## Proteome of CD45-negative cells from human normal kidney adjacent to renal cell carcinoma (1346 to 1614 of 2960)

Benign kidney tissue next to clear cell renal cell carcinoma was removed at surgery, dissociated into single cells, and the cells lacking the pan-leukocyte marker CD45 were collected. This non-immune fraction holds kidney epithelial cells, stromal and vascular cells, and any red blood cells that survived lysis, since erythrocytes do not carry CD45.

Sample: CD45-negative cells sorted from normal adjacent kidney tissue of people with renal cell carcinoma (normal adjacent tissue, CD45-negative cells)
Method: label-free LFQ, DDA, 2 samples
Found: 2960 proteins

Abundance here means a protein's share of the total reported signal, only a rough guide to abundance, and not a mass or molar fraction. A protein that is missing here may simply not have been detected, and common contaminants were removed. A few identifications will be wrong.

| symbol | name | amount (ppm) |
| --- | --- | --- |
| NUP62 | Nuclear pore glycoprotein p62 | 53 |
| TM9SF3 | Transmembrane 9 superfamily member 3 | 53 |
| FDX1 | Adrenodoxin, mitochondrial | 53 |
| RAB11FIP1 | Rab11 family-interacting protein 1 | 53 |
| SEC23A | Protein transport protein Sec23A | 52 |
| RPS26/RPS26P11 | Small ribosomal subunit protein eS26 | 52 |
| SDR39U1 | Epimerase family protein SDR39U1 | 52 |
| LIMCH1 | LIM and calponin homology domains-containing protein 1 | 52 |
| CMAS | N-acylneuraminate cytidylyltransferase | 52 |
| TACSTD2 | Tumor-associated calcium signal transducer 2 | 52 |
| SF3B4 | Splicing factor 3B subunit 4 | 52 |
| CHP1 | Calcineurin B homologous protein 1 | 52 |
| RASIP1 | Ras-interacting protein 1 | 51 |
| EML1 | Echinoderm microtubule-associated protein-like 1 | 51 |
| DTYMK | Thymidylate kinase | 51 |
| FAH | Fumarylacetoacetase | 51 |
| EIF2S2 | Eukaryotic translation initiation factor 2 subunit 2 | 51 |
| SUMO2/SUMO4 | Small ubiquitin-related modifier 2 | 51 |
| CMPK1 | UMP-CMP kinase | 51 |
| CCAR1 | Cell division cycle and apoptosis regulator protein 1 | 51 |
| NFS1 | Cysteine desulfurase | 51 |
| NANS | N-acetylneuraminate-9-phosphate synthase | 51 |
| SELENOF | Selenoprotein F | 51 |
| LSM2 | U6 snRNA-associated Sm-like protein LSm2 | 50 |
| HUWE1 | E3 ubiquitin-protein ligase HUWE1 | 50 |
| ESYT2 | Extended synaptotagmin-2 | 50 |
| TNKS1BP1 | 182 kDa tankyrase-1-binding protein | 50 |
| MRE11 | Double-strand break repair protein MRE11 | 50 |
| OSBPL9 | Oxysterol-binding protein-related protein 9 | 50 |
| CTSL | Procathepsin L | 50 |
| GIT1 | ARF GTPase-activating protein GIT1 | 50 |
| MRPL44 | Large ribosomal subunit protein mL44 | 50 |
| PMPCB | Mitochondrial-processing peptidase subunit beta | 50 |
| C8orf82 | UPF0598 protein C8orf82 | 50 |
| SERPINC1 | Antithrombin-III | 50 |
| LRRC47 | Leucine-rich repeat-containing protein 47 | 50 |
| CASK | Peripheral plasma membrane protein CASK | 49 |
| PSAT1 | Phosphoserine aminotransferase | 49 |
| PNPT1 | Polyribonucleotide nucleotidyltransferase 1, mitochondrial | 49 |
| TIMM44 | Mitochondrial import inner membrane translocase subunit TIM44 | 49 |
| COL6A2 | Collagen alpha-2(VI) chain | 49 |
| LUC7L3 | Luc7-like protein 3 | 49 |
| SSRP1 | FACT complex subunit SSRP1 | 49 |
| EIF3H | Eukaryotic translation initiation factor 3 subunit H | 49 |
| PHYH | Phytanoyl-CoA dioxygenase, peroxisomal | 49 |
| PDP1 | [Pyruvate dehydrogenase [acetyl-transferring]]-phosphatase 1, mitochondrial | 49 |
| PGLS | 6-phosphogluconolactonase | 49 |
| MYO1D | Unconventional myosin-Id | 49 |
| IBA57 | Iron-sulfur cluster assembly factor IBA57, mitochondrial | 48 |
| RPS24 | Small ribosomal subunit protein eS24 | 48 |
| AMN | Protein amnionless | 48 |
| ARF4 | ADP-ribosylation factor 4 | 48 |
| TES | Testin | 48 |
| ARHGAP30 | Rho GTPase-activating protein 30 | 48 |
| MGLL | Monoglyceride lipase | 48 |
| EEF1B2 | Elongation factor 1-beta | 48 |
| MAGOH/MAGOHB | Protein mago nashi homolog | 48 |
| ALDH1A2 | Retinal dehydrogenase 2 | 48 |
| EIF1/EIF1B | Eukaryotic translation initiation factor 1 | 48 |
| PRMT1 | Protein arginine N-methyltransferase 1 | 48 |
| HMGA1 | High mobility group protein HMG-I/HMG-Y | 48 |
| ACOT7 | Cytosolic acyl coenzyme A thioester hydrolase | 48 |
| ENPEP | Glutamyl aminopeptidase | 48 |
| BSG | Basigin | 47 |
| M6PR | Cation-dependent mannose-6-phosphate receptor | 47 |
| TRMT10C | tRNA methyltransferase 10 homolog C | 47 |
| TRAPPC3 | Trafficking protein particle complex subunit 3 | 47 |
| TRIM4 | E3 ubiquitin-protein ligase TRIM4 | 47 |
| SARNP | SAP domain-containing ribonucleoprotein | 47 |
| SUPT16H | FACT complex subunit SPT16 | 47 |
| CHID1 | Chitinase domain-containing protein 1 | 47 |
| NAP1L1 | Nucleosome assembly protein 1-like 1 | 47 |
| CP | Ceruloplasmin | 47 |
| TIMM8A | Mitochondrial import inner membrane translocase subunit Tim8 A | 46 |
| PPP1R7 | Protein phosphatase 1 regulatory subunit 7 | 46 |
| MAN2B1 | Lysosomal alpha-mannosidase | 46 |
| IGHA2 | Immunoglobulin heavy constant alpha 2 | 46 |
| CDH1 | Cadherin-1 | 46 |
| MAIP1 | m-AAA protease-interacting protein 1, mitochondrial | 46 |
| NUDT21 | Cleavage and polyadenylation specificity factor subunit 5 | 46 |
| XPO1 | Exportin-1 | 46 |
| TIMP3 | Metalloproteinase inhibitor 3 | 45 |
| CRYM | Ketimine reductase mu-crystallin | 45 |
| CRIP1 | Cysteine-rich protein 1 | 45 |
| DPYS | Dihydropyrimidinase | 45 |
| MIX23 | Protein MIX23 | 45 |
| ITGB6 | Integrin beta-6 | 45 |
| SSR4 | Translocon-associated protein subunit delta | 45 |
| SLC25A10 | Mitochondrial dicarboxylate carrier | 45 |
| DNAJC3 | DnaJ homolog subfamily C member 3 | 44 |
| HLA-DPA1 | HLA class II histocompatibility antigen, DP alpha 1 chain | 44 |
| SH3GLB1 | Endophilin-B1 | 44 |
| KANK3 | KN motif and ankyrin repeat domain-containing protein 3 | 44 |
| MRPS9 | Small ribosomal subunit protein uS9m | 44 |
| HABP2 | Factor VII-activating protease | 44 |
| ARGLU1 | Arginine and glutamate-rich protein 1 | 44 |
| MLEC | Malectin | 44 |
| KIF13B | Kinesin-like protein KIF13B | 44 |
| LAMTOR1 | Ragulator complex protein LAMTOR1 | 44 |
| IGKV4-1 | Immunoglobulin kappa variable 4-1 | 43 |
| CD34 | Hematopoietic progenitor cell antigen CD34 | 43 |
| TMED2 | Transmembrane emp24 domain-containing protein 2 | 43 |
| PRKAG1 | 5'-AMP-activated protein kinase subunit gamma-1 | 43 |
| MFN2 | Mitofusin-2 | 43 |
| SEC61B | Protein transport protein Sec61 subunit beta | 43 |
| PCYT1A | Choline-phosphate cytidylyltransferase A | 43 |
| FUBP3 | Far upstream element-binding protein 3 | 43 |
| S100A13 | Protein S100-A13 | 43 |
| HSP90AB4P | Putative heat shock protein HSP 90-beta 4 | 43 |
| THUMPD1 | THUMP domain-containing protein 1 | 43 |
| GRB2 | Growth factor receptor-bound protein 2 | 43 |
| ASPH | Aspartyl/asparaginyl beta-hydroxylase | 43 |
| PSMD3 | 26S proteasome non-ATPase regulatory subunit 3 | 43 |
| PRPF40A | Pre-mRNA-processing factor 40 homolog A | 43 |
| CNBP | CCHC-type zinc finger nucleic acid binding protein | 42 |
| NACA | Nascent polypeptide-associated complex subunit alpha | 42 |
| TXNDC17 | Thioredoxin domain-containing protein 17 | 42 |
| EPS8L2 | Epidermal growth factor receptor kinase substrate 8-like protein 2 | 42 |
| SCO1 | Protein SCO1 homolog, mitochondrial | 42 |
| DPM1 | Dolichol-phosphate mannosyltransferase subunit 1 | 42 |
| DPP7 | Dipeptidyl peptidase 2 | 42 |
| GNPDA1 | Glucosamine-6-phosphate deaminase 1 | 42 |
| UBTF | Nucleolar transcription factor 1 | 42 |
| NIBAN2 | Protein Niban 2 | 42 |
| TOM1 | Target of Myb1 membrane trafficking protein | 42 |
| HDGFL2 | Hepatoma-derived growth factor-related protein 2 | 42 |
| IGKV2-28/IGKV2D-28/IGKV2-40/… | Immunoglobulin kappa variable 2-28 | 41 |
| SARS1 | Serine--tRNA ligase, cytoplasmic | 41 |
| LAMTOR2 | Ragulator complex protein LAMTOR2 | 41 |
| NUTF2 | Nuclear transport factor 2 | 41 |
| CMC2 | COX assembly mitochondrial protein 2 homolog | 41 |
| BCL2L13 | Bcl-2-like protein 13 | 41 |
| GSS | Glutathione synthetase | 41 |
| PAICS | Bifunctional phosphoribosylaminoimidazole carboxylase/phosphoribosylaminoimidazole succinocarboxamide synthetase | 41 |
| TYMP | Thymidine phosphorylase | 41 |
| ABCD3 | ATP-binding cassette sub-family D member 3 | 41 |
| SOD3 | Extracellular superoxide dismutase [Cu-Zn] | 41 |
| RPL14 | Large ribosomal subunit protein eL14 | 41 |
| ERO1A | ERO1-like protein alpha | 41 |
| SART3 | Spliceosome associated factor 3, U4/U6 recycling protein | 41 |
| DCAF8 | DDB1- and CUL4-associated factor 8 | 41 |
| EXOC8 | Exocyst complex component 8 | 41 |
| HLA-C | HLA class I histocompatibility antigen, C alpha chain | 40 |
| PRXL2A | Peroxiredoxin-like 2A | 40 |
| SCAMP2 | Secretory carrier-associated membrane protein 2 | 40 |
| SCRIB | Protein scribble homolog | 40 |
| PLEKHA7 | Pleckstrin homology domain-containing family A member 7 | 40 |
| ADK | Adenosine kinase | 40 |
| DAP3 | Small ribosomal subunit protein mS29 | 40 |
| SBSPON | Somatomedin-B and thrombospondin type-1 domain-containing protein | 40 |
| RHOT2 | Mitochondrial Rho GTPase 2 | 40 |
| PEA15 | Astrocytic phosphoprotein PEA-15 | 40 |
| PSMD1 | 26S proteasome non-ATPase regulatory subunit 1 | 40 |
| MRPL13 | Large ribosomal subunit protein uL13m | 40 |
| PKP4 | Plakophilin-4 | 40 |
| AGPS | Alkyldihydroxyacetonephosphate synthase, peroxisomal | 40 |
| HIP1 | Huntingtin-interacting protein 1 | 40 |
| CHCHD4 | Mitochondrial intermembrane space import and assembly protein 40 | 40 |
| UBE2L3 | Ubiquitin-conjugating enzyme E2 L3 | 40 |
| DNAJC8 | DnaJ homolog subfamily C member 8 | 40 |
| FABP5 | Fatty acid-binding protein 5 | 39 |
| CFI | Complement factor I | 39 |
| SNRPB2 | U2 small nuclear ribonucleoprotein B'' | 39 |
| LAMTOR3 | Ragulator complex protein LAMTOR3 | 39 |
| LARS1 | Leucine--tRNA ligase, cytoplasmic | 39 |
| LAD1 | Ladinin-1 | 39 |
| GSTZ1 | Maleylacetoacetate isomerase | 39 |
| APOO | MICOS complex subunit MIC26 | 39 |
| MRPS25 | Small ribosomal subunit protein mS25 | 39 |
| DAZAP1 | DAZ-associated protein 1 | 39 |
| LETM1 | Mitochondrial proton/calcium exchanger protein | 39 |
| DYNLT3 | Dynein light chain Tctex-type 3 | 39 |
| SF3B5 | Splicing factor 3B subunit 5 | 39 |
| RRAS | Ras-related protein R-Ras | 38 |
| LRBA | Lipopolysaccharide-responsive and beige-like anchor protein | 38 |
| STRAP | Serine-threonine kinase receptor-associated protein | 38 |
| RPL17 | Large ribosomal subunit protein uL22 | 38 |
| SYNJ2BP | Synaptojanin-2-binding protein | 38 |
| HDHD5 | Haloacid dehalogenase-like hydrolase domain-containing 5 | 38 |
| GET3 | ATPase GET3 | 38 |
| SORBS3 | Vinexin | 38 |
| LSM8 | U6 snRNA-associated Sm-like protein LSm8 | 38 |
| VWA8 | von Willebrand factor A domain-containing protein 8 | 38 |
| SLC4A1 | Band 3 anion transport protein | 38 |
| HARS2 | Histidine--tRNA ligase, mitochondrial | 38 |
| RANBP1 | Ran-specific GTPase-activating protein | 38 |
| ACTR1B | Beta-centractin | 37 |
| MPRIP | Myosin phosphatase Rho-interacting protein | 37 |
| TRIP6 | Thyroid receptor-interacting protein 6 | 37 |
| RPS23 | Small ribosomal subunit protein uS12 | 37 |
| AGK | Acylglycerol kinase, mitochondrial | 37 |
| PSMD6 | 26S proteasome non-ATPase regulatory subunit 6 | 37 |
| EIF6 | Eukaryotic translation initiation factor 6 | 37 |
| UGDH | UDP-glucose 6-dehydrogenase | 37 |
| PAK2 | Serine/threonine-protein kinase PAK 2 | 37 |
| ITIH1 | Inter-alpha-trypsin inhibitor heavy chain H1 | 37 |
| FDXR | NADPH:adrenodoxin oxidoreductase, mitochondrial | 37 |
| ITGB5 | Integrin beta-5 | 37 |
| H2AX/H2AC1 | Histone H2AX | 37 |
| RPA1 | Replication protein A 70 kDa DNA-binding subunit | 37 |
| COA3 | Cytochrome c oxidase assembly factor 3 homolog, mitochondrial | 37 |
| TWF1 | Twinfilin-1 | 37 |
| XPNPEP2 | Xaa-Pro aminopeptidase 2 | 36 |
| COX7C | Cytochrome c oxidase subunit 7C, mitochondrial | 36 |
| SLPI | Antileukoproteinase | 36 |
| COPS4 | COP9 signalosome complex subunit 4 | 36 |
| FN3KRP | Ketosamine-3-kinase | 36 |
| AKR1C1/AKR1C2 | Aldo-keto reductase family 1 member C1 | 36 |
| RAC1/RAC3 | Ras-related C3 botulinum toxin substrate 1 | 36 |
| ATIC | Bifunctional purine biosynthesis protein ATIC | 36 |
| SNTB1 | Beta-1-syntrophin | 36 |
| SNX9 | Sorting nexin-9 | 36 |
| MRPS22 | Small ribosomal subunit protein mS22 | 36 |
| BCKDK | Branched-chain alpha-ketoacid dehydrogenase kinase | 36 |
| PAH | Phenylalanine-4-hydroxylase | 36 |
| SCPEP1 | Retinoid-inducible serine carboxypeptidase | 36 |
| CLPP | ATP-dependent Clp protease proteolytic subunit, mitochondrial | 36 |
| CAPS | Calcyphosin | 36 |
| RNASE1 | Ribonuclease pancreatic | 36 |
| NDUFC2 | NADH dehydrogenase [ubiquinone] 1 subunit C2 | 36 |
| AKR7A3 | Aldo-keto reductase family 7 member A3 | 36 |
| ELOC | Elongin-C | 36 |
| TMED4 | Transmembrane emp24 domain-containing protein 4 | 36 |
| CUTA | Protein CutA | 36 |
| VPS4A | Vacuolar protein sorting-associated protein 4A | 36 |
| EIF3A | Eukaryotic translation initiation factor 3 subunit A | 36 |
| UBE2I | SUMO-conjugating enzyme UBC9 | 35 |
| DCTN3 | Dynactin subunit 3 | 35 |
| IGF2R | Cation-independent mannose-6-phosphate receptor | 35 |
| AHSG | Alpha-2-HS-glycoprotein | 35 |
| PAFAH1B2 | Platelet-activating factor acetylhydrolase IB subunit alpha2 | 35 |
| S100A16 | Protein S100-A16 | 35 |
| TSTD1 | Thiosulfate:glutathione sulfurtransferase | 35 |
| NMNAT1 | Nicotinamide/nicotinic acid mononucleotide adenylyltransferase 1 | 35 |
| SULT1A4/SULT1A3 | Sulfotransferase 1A4 | 34 |
| GPNMB | Transmembrane glycoprotein NMB | 34 |
| SEH1L | Nucleoporin SEH1 | 34 |
| SLC25A12 | Electrogenic aspartate/glutamate antiporter SLC25A12, mitochondrial | 34 |
| RPL34 | Large ribosomal subunit protein eL34 | 34 |
| NUDC | Nuclear migration protein nudC | 34 |
| EEF1E1 | Eukaryotic translation elongation factor 1 epsilon-1 | 34 |
| PGAM5 | Serine/threonine-protein phosphatase PGAM5, mitochondrial | 34 |
| IPO5 | Importin-5 | 34 |
| TIMM50 | Mitochondrial import inner membrane translocase subunit TIM50 | 34 |
| GBA1 | Lysosomal acid glucosylceramidase | 34 |
| GSTM2 | Glutathione S-transferase Mu 2 | 34 |
| TXNRD1 | Thioredoxin reductase 1, cytoplasmic | 34 |
| NDUFA11 | NADH dehydrogenase [ubiquinone] 1 alpha subcomplex subunit 11 | 34 |
| CDC42BPB | Serine/threonine-protein kinase MRCK beta | 34 |
| ATOX1 | Copper transport protein ATOX1 | 33 |
| SMAP | Small acidic protein | 33 |
| AIP | AH receptor-interacting protein | 33 |
| SLC44A2 | Choline transporter-like protein 2 | 33 |
| PAWR | PRKC apoptosis WT1 regulator protein | 33 |
| YOD1 | Ubiquitin thioesterase OTU1 | 33 |
| CTBP1 | C-terminal-binding protein 1 | 33 |
| IFITM3 | Interferon-induced transmembrane protein 3 | 33 |
| FDPS | Farnesyl pyrophosphate synthase | 33 |
| DYNLRB1 | Dynein light chain roadblock-type 1 | 33 |
| AFDN | Afadin | 33 |
| LXN | Latexin | 33 |
| CENPV | Centromere protein V | 33 |
| COQ5 | 2-methoxy-6-polyprenyl-1,4-benzoquinol methylase, mitochondrial | 33 |
| MRPS7 | Small ribosomal subunit protein uS7m | 33 |
| COA4 | Cytochrome c oxidase assembly factor 4 homolog, mitochondrial | 33 |
| AIMP1 | Aminoacyl tRNA synthase complex-interacting multifunctional protein 1 | 33 |
| STK24 | Serine/threonine-protein kinase 24 | 33 |
| MRPL3 | Large ribosomal subunit protein uL3m | 33 |
| UBE2V2 | Ubiquitin-conjugating enzyme E2 variant 2 | 33 |